TOMM5 (Mitochondrial import receptor subunit TOM5 homolog), Homo sapiens [Q8N4H5] (entries 1 to 233 of 466)

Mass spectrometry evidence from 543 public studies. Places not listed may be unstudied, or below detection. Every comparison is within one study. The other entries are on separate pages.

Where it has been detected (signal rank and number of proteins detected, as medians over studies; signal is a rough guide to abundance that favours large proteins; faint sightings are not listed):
- PEO1 cells [rank 190 of 6300 (1 study)]
- OV231 cells [rank 290 of 7200 (1 study)]
- IMR-90 cells [rank 380 of 7500 (1 study)]
- glioblastoma primary cells [rank 260 of 3200 (1 study)]
- CD4+ CAR-T cells [rank 400 of 5100 (1 study)]
- MEG-01 cells [rank 570 of 7400 (1 study)]
- jejunal enteroids [rank 550 of 6700 (1 study)]
- HEL cells [rank 600 of 5500 (1 study)]
- jejunal enterocytes [rank 670 of 6200 (1 study)]
- mobilized peripheral blood CD34+ cells [rank 820 of 8300 (1 study)]
- SCC-25 cells [rank 610 of 3300 (1 study)]
- Huh7 xenograft tumor (Homo sapiens with Mus musculus) [rank 730 of 4400 (1 study)]
- leukemic stem/progenitor cells [rank 1000 of 7800 (1 study)]
- HSC-6 cells [rank 680 of 3200 (1 study)]
- BeWo b30 cells [rank 780 of 4000 (1 study)]
- OV81.2 cells [rank 1100 of 7200 (1 study)]
- interventricular septum [rank 920 of 5400 (1 study)]
- jejunal mucosa [rank 1000 of 6400 (1 study)]
- rectal cancer [rank 820 of 4000 (1 study)]
- EBC-1 cells [rank 920 of 5000 (2 studies, 490 to 1400)]
- cultured cancer cells [rank 1400 of 8300 (1 study)]
- SK-HEP-1 cells [rank 930 of 3600 (1 study)]
- PLB-985 cells [rank 1200 of 5900 (1 study)]
- colorectal cancer organoids [rank 1200 of 6200 (3 studies, 1200 to 1300)]
- Huh7 cells [rank 1300 of 7300 (8 studies, middle half 1000 to 2600)]
- HEK293 Flp-In cells [rank 1500 of 8400 (1 study)]
- AGS cells [rank 1200 of 5300 (3 studies, 840 to 2300)]
- keratinocytes [rank 1000 of 4000 (3 studies, 790 to 2000)]
- Kasumi-1 cells [rank 1200 of 5900 (1 study)]
- RH36 cells [rank 1100 of 4300 (1 study)]
- occipital artery [rank 1100 of 4200 (1 study)]
- N/TERT-1 keratinocytes [rank 1400 of 6900 (1 study)]
- sperm [rank 1100 of 4000 (3 studies, 980 to 1800)]
- telencephalic organoids [rank 1300 of 5900 (1 study)]
- OVCAR-3 cells [rank 1700 of 8700 (2 studies, 640 to 2700)]
- KG-1a cells [rank 1400 of 6000 (1 study)]
- cerebral organoids [rank 1300 of 5400 (3 studies, 1100 to 2900)]
- CD8+ CAR-T cells [rank 1500 of 6400 (1 study)]
- KG-1 cells [rank 1400 of 6000 (1 study)]
- U1 cells (Homo sapiens with Human immunodeficiency virus 1) [rank 1500 of 6400 (1 study)]
- neural stem cells [rank 1700 of 8400 (2 studies, 1000 to 2400)]
- cardiac organoids [rank 1300 of 5100 (2 studies, 1300 to 1400)]
- gastric cancer cell lines [rank 1600 of 7500 (1 study)]
- SD-1 cells [rank 1400 of 5700 (1 study)]
- brain endothelial cells [rank 1700 of 8500 (1 study)]
- Expi293F cells [rank 1100 of 3400 (1 study)]
- HaCaT cells [rank 1800 of 8400 (3 studies, 1500 to 3500)]
- OCI-AML2 cells [rank 1500 of 6100 (1 study)]
- UT-7 cells [rank 1500 of 5900 (1 study)]
- liver endothelial cells [rank 1800 of 8400 (1 study)]
- kidney endothelial cells [rank 1800 of 8500 (1 study)]
- A549-ACE2 cells [rank 1500 of 5700 (1 study)]
- THP-1 cells [rank 1500 of 5900 (9 studies, middle half 1400 to 2000)]
- HK-2 cells [rank 1400 of 4600 (2 studies, 1200 to 1500)]
- RD cells [rank 1800 of 7700 (2 studies, 1000 to 2500)]
- Mono-Mac-6 cells [rank 1600 of 6000 (1 study)]
- T-ALL cells [rank 1700 of 7500 (1 study)]
- HFFF2 cells (Homo sapiens with Human betaherpesvirus 5) [rank 1700 of 6800 (1 study)]
- THP-1 cells (Homo sapiens with Semliki Forest virus) [rank 1400 of 4900 (1 study)]
- EOL-1 cells [rank 1600 of 5900 (1 study)]
- blood outgrowth endothelial cells [rank 1900 of 8300 (1 study)]
- RS4;11 cells [rank 1600 of 5800 (1 study)]
- HepaRG cells [rank 1000 of 2400 (1 study)]
- differentiated neural progenitor cells [rank 1600 of 5900 (1 study)]
- proximal tubular epithelial cells [rank 1700 of 6400 (1 study)]
- ML-2 cells [rank 1600 of 5800 (1 study)]
- colon goblet cells [rank 1700 of 6800 (1 study)]
- Caco-2 cells [rank 1400 of 4500 (3 studies, 1400 to 1700)]
- cervical squamous cell carcinoma cells [rank 1700 of 6300 (1 study)]
- H460 cells [rank 1500 of 4800 (2 studies, 1100 to 1800)]
- A549-ACE2 cells (Homo sapiens with Severe acute respiratory syndrome coronavirus 2) [rank 1600 of 5700 (1 study)]
- MOLM-13 cells [rank 1800 of 7600 (2 studies, 1600 to 2100)]
- T-REx-293 cells [rank 1500 of 5200 (1 study)]
- A549-ACE2 cells (Homo sapiens with Severe acute respiratory syndrome-related coronavirus) [rank 1600 of 5700 (1 study)]
- temporal artery [rank 1400 of 4200 (1 study)]
- SUM159PT cells [rank 1700 of 6400 (2 studies, 510 to 2900)]
- hepatic stellate cells [rank 1700 of 6400 (1 study)]
- MM6 cells [rank 1700 of 5900 (1 study)]
- MAST109 cells [rank 2000 of 8700 (1 study)]
- K029A cells [rank 1800 of 6600 (1 study)]
- liver sinusoidal endothelial cells [rank 1800 of 6800 (1 study)]
- OCI-AML5 cells [rank 1700 of 5900 (1 study)]
- DAOY cells [rank 1900 of 7000 (1 study)]
- hESC-derived organoids [rank 1900 of 7200 (1 study)]
- lung endothelial cells [rank 2100 of 8500 (1 study)]
- A431 cells [rank 1800 of 6200 (2 studies, 1300 to 2300)]
- embryonic stem cells [rank 2000 of 8100 (4 studies, 870 to 5700)]
- neural progenitor cells [rank 1900 of 7300 (3 studies, 1800 to 2900)]
- HGEK-16 gingival keratinocytes (Homo sapiens with Aggregatibacter aphrophilus) [rank 1300 of 3300 (1 study)]
- MRC-5 cells [rank 1600 of 4700 (2 studies, 640 to 2500)]
- induced neurons [rank 2000 of 7600 (3 studies, 890 to 4800)]
- aortic endothelial cells [rank 2100 of 8600 (1 study)]
- JeKo-1 cells [rank 1700 of 5500 (1 study)]
- KMS-34 cells [rank 1600 of 4700 (1 study)]
- differentiated SH-SY5Y cells [rank 840 of 1300 (1 study)]
- SK-BR-3 cells [rank 1300 of 3200 (1 study)]
- H441 cells [rank 1700 of 5500 (2 studies, 530 to 2900)]
- A2780 cells [rank 2000 of 7600 (2 studies, 1700 to 2300)]
- H1299 cells [rank 1800 of 5900 (2 studies, 800 to 2800)]
- cardiac endothelial cells [rank 2100 of 8400 (1 study)]
- HEL92.1.7 cells [rank 1800 of 5800 (1 study)]
- A549 cells (Homo sapiens with Influenza A virus) [rank 2000 of 7100 (4 studies, 1300 to 3600)]
- SH-SY5Y cells [rank 2000 of 7300 (10 studies, middle half 1600 to 2700)]
- HCT-15 cells [rank 1800 of 5900 (2 studies, 590 to 3000)]
- HGEK-16 gingival keratinocytes (Homo sapiens with Aggregatibacter actinomycetemcomitans) [rank 1400 of 3300 (1 study)]
- HEK293 cells [rank 2000 of 6800 (26 studies, middle half 1100 to 3000)]
- HSMM-C3 cells [rank 1500 of 4100 (1 study)]
- epithelial cells [rank 1300 of 2900 (1 study)]
- SeAx cells [rank 1400 of 3500 (1 study)]
- AML cells [rank 1900 of 6300 (2 studies, 1800 to 2000)]
- KCNR cells [rank 2200 of 8700 (1 study)]
- tumor pericytes [rank 1800 of 5600 (1 study)]
- neurons [rank 1900 of 5800 (1 study)]
- HGEK-16 gingival keratinocytes (Homo sapiens with Aggregatibacter aphrophilus with Aggregatibacter actinomycetemcomitans) [rank 1400 of 3300 (1 study)]
- QBI-293 cells [rank 2100 of 7000 (1 study)]
- ME-1 cells [rank 1900 of 5800 (1 study)]
- HepG2 cells [rank 2100 of 7500 (12 studies, middle half 1700 to 2300)]
- MV4-11 cells [rank 2000 of 6700 (5 studies, 1500 to 2700)]
- HUVEC [rank 2300 of 8500 (3 studies, 1500 to 3100)]
- double-positive cells [rank 1900 of 5800 (1 study)]
- HGEK-16 gingival keratinocytes [rank 1400 of 3100 (1 study)]
- Mast97 cells [rank 2300 of 8700 (1 study)]
- SF188 cells [rank 1300 of 2800 (1 study)]
- colorectal tumor [rank 2300 of 8000 (2 studies, 1600 to 2900)]
- U937 cells [rank 1900 of 5800 (5 studies, 1800 to 3000)]
- OE33 cells [rank 1900 of 5500 (1 study)]
- bone marrow plasma cells [rank 1800 of 4900 (2 studies, 1700 to 1900)]
- NBL-S cells [rank 1600 of 3900 (1 study)]
- endothelial colony forming cells [rank 2300 of 8300 (1 study)]
- pancreatic ductal adenocarcinoma cells [rank 980 of 1400 (1 study)]
- mesenchymal stem cells [rank 2100 of 6300 (1 study)]
- 2102Ep cells [rank 1500 of 3200 (1 study)]
- A673 cells [rank 2000 of 5900 (2 studies, 1800 to 2200)]
- MOLT-4 cells [rank 2100 of 6100 (1 study)]
- Burkitt lymphoma tumor [rank 1800 of 4900 (1 study)]
- pancreatic stellate cells [rank 1700 of 4200 (1 study)]
- HEK293T cells [rank 2100 of 6400 (17 studies, middle half 1700 to 3100)]
- WM239A cells [rank 2200 of 7200 (1 study)]
- iPSC-derived neurons [rank 2200 of 6600 (3 studies, 1100 to 5000)]
- SW480 cells [rank 2100 of 6100 (4 studies, 900 to 5700)]
- A549 cells [rank 2100 of 6300 (15 studies, middle half 1700 to 2400)]
- A375 cells [rank 2100 of 6200 (8 studies, middle half 2000 to 2500)]
- SKM-1 cells [rank 2100 of 6000 (1 study)]
- Ramos cells [rank 2200 of 6600 (1 study)]
- hepatocytes [rank 1700 of 3800 (6 studies, 1300 to 2200)]
- blood platelets [rank 1200 of 1900 (1 study)]
- renal proximal tubular epithelial cells (Homo sapiens with BK polyomavirus) [rank 2200 of 6400 (1 study)]
- 143B cells [rank 1800 of 4500 (1 study)]
- pancreatic duct-like organoids [rank 2000 of 5200 (2 studies, 1800 to 2100)]
- T cells [rank 1900 of 4600 (2 studies, 1500 to 2200)]
- K562 cells [rank 2100 of 6000 (14 studies, middle half 1300 to 3700)]
- UM-UC-3 cells [rank 2000 of 5200 (1 study)]
- H1944 cells [rank 1400 of 2700 (1 study)]
- U2OS cells [rank 2300 of 6700 (10 studies, middle half 1700 to 3100)]
- RPE1 cells [rank 1800 of 4200 (2 studies)]
- blood [rank 1600 of 3400 (1 study)]
- pancreatic neuroendocrine neoplasm [rank 2300 of 7000 (1 study)]
- Jurkat cells [rank 2200 of 6500 (10 studies, middle half 1700 to 4000)]
- renal proximal tubular epithelial cells [rank 2200 of 6400 (1 study)]
- C3A cells [rank 1700 of 3400 (1 study)]
- THP-1 macrophages [rank 2100 of 5500 (5 studies, 900 to 4800)]
- PL-21 cells [rank 2200 of 5700 (1 study)]
- cortical organoids [rank 2000 of 4900 (1 study)]
- MCF7 cells [rank 2300 of 6400 (17 studies, middle half 1400 to 3600)]
- HMC3 cells [rank 2600 of 8100 (2 studies, 610 to 4600)]
- colon cancer cells [rank 2200 of 6100 (1 study)]
- T24 cells [rank 2500 of 7700 (2 studies, 2100 to 3000)]
- SaOS-2 cells [rank 2100 of 5400 (2 studies, 1100 to 3100)]
- HCT116 cells [rank 2200 of 5900 (22 studies, middle half 1700 to 3000)]
- T47D cells [rank 1600 of 3100 (2 studies)]
- colon organoids [rank 2500 of 7500 (1 study)]
- gingival fibroblasts (Homo sapiens with Human alphaherpesvirus 1) [rank 2100 of 5200 (1 study)]
- hepatocyte spheroids [rank 1800 of 3700 (1 study)]
- iPSC-derived retinal pigment epithelium [rank 2500 of 7600 (1 study)]
- SEM cells [rank 2600 of 8100 (1 study)]
- subcutaneous adipose tissue [rank 1800 of 3900 (1 study)]
- fibroblasts (Homo sapiens with Human betaherpesvirus 5) [rank 2400 of 6900 (1 study)]
- OCI-AML3 cells [rank 2300 of 6000 (1 study)]
- Hs 578T cells [rank 2200 of 5800 (1 study)]
- MelJuSo cells [rank 2100 of 5000 (2 studies, 1500 to 2700)]
- MFM223 and MDA-MB-231 cells [rank 2500 of 6900 (1 study)]
- kidney tubular epithelial cells [rank 2900 of 9200 (1 study)]
- NB4 cells [rank 2100 of 4900 (2 studies, 1900 to 2300)]
- SK-N-BE(2) cells [rank 2500 of 6800 (2 studies, 2100 to 2900)]
- iPSC-derived cardiac cells [rank 2500 of 6800 (1 study)]
- MRC-5 cells (Homo sapiens with Simian adenovirus Y25 with Severe acute respiratory syndrome coronavirus 2) [rank 2300 of 5900 (1 study)]
- OVCAR-8 cells [rank 2400 of 6000 (1 study)]
- PC-3 cells [rank 2600 of 7500 (5 studies, 1200 to 3100)]
- pancreatic tumor [rank 2800 of 8200 (2 studies)]
- DLD-1 cells [rank 2500 of 6800 (4 studies, 2300 to 3900)]
- SET-2 cells [rank 2400 of 5900 (1 study)]
- A549 cells (Homo sapiens with Human adenovirus C serotype 5) [rank 2300 of 5600 (1 study)]
- liver spheroids [rank 1900 of 3600 (2 studies, 940 to 2800)]
- SUIT-2 cells [rank 1400 of 2100 (1 study)]
- U251 cells [rank 2300 of 5400 (1 study)]
- induced pluripotent stem cells [rank 2800 of 7900 (6 studies, 1700 to 5400)]
- RKO cells [rank 2500 of 6500 (4 studies, 1900 to 3000)]
- RPMI 8226 cells [rank 2200 of 4900 (1 study)]
- SNU-C5 cells (Homo sapiens with Escherichia coli) [rank 3000 of 9100 (1 study)]
- craniopharyngioma [rank 2300 of 5300 (1 study)]
- enteroids [rank 2500 of 6300 (1 study)]
- glioblastoma cells [rank 2600 of 6800 (4 studies, 1600 to 4900)]
- WM-266-4 cells [rank 1600 of 2500 (1 study)]
- BT-20 cells [rank 2500 of 6000 (2 studies, 2200 to 2800)]
- low-grade serous ovarian carcinoma cell lines [rank 2300 of 5500 (1 study)]
- bone marrow mesenchymal stromal cells [rank 2400 of 5800 (1 study)]
- lentoid bodies [rank 3000 of 8700 (1 study)]
- MDA-MB-231 cells [rank 2600 of 6300 (12 studies, middle half 2000 to 3700)]
- lung [rank 3200 of 9800 (2 studies, 3100 to 3300)]
- iPSC-derived neural cells [rank 3000 of 8300 (1 study)]
- MIA PaCa-2 cells [rank 2500 of 5600 (4 studies, 1600 to 3900)]
- iPSC-derived macrophages [rank 2600 of 6400 (2 studies, 1800 to 3500)]
- BE(2)-C cells [rank 1900 of 3500 (1 study)]
- cerebral cortex [rank 2500 of 5500 (2 studies, 2200 to 2700)]
- glioma stem cells [rank 2800 of 7000 (1 study)]
- SKOV3-IP1 cells [rank 2600 of 6300 (1 study)]
- SW1990 cells [rank 2800 of 7000 (1 study)]
- monocyte-derived macrophages [rank 2500 of 5800 (5 studies, 840 to 3300)]
- Caco-2 cells (Homo sapiens with Severe acute respiratory syndrome coronavirus 2) [rank 2400 of 4900 (3 studies, 1200 to 3400)]
- SNU-C5 cells [rank 3000 of 8000 (1 study)]
- HL-60 cells [rank 2600 of 5700 (3 studies, 800 to 3900)]
- NCI-H23 cells [rank 2600 of 6100 (2 studies, 1600 to 3700)]
- SK-MEL-28 cells [rank 3500 of 11000 (1 study)]
- SGBS preadipocytes [rank 1700 of 2600 (1 study)]
- VL-17A cells [rank 2700 of 6100 (1 study)]
- HFFF2 cells [rank 2800 of 6700 (1 study)]
- exocrine pancreas [rank 2600 of 5800 (2 studies, 1300 to 4000)]
- iPSC-derived astrocytes (Homo sapiens with JC polyomavirus) [rank 3000 of 7600 (1 study)]
- 22Rv1 cells [rank 2500 of 5200 (5 studies, 540 to 3000)]
- neutrophils [rank 2200 of 3800 (2 studies, 1100 to 3300)]
- iPSC-derived cardiomyocytes [rank 2800 of 6200 (3 studies, 2500 to 3500)]
- breast tumor [rank 2900 of 6700 (1 study)]
- pancreatic islets [rank 3000 of 6900 (1 study)]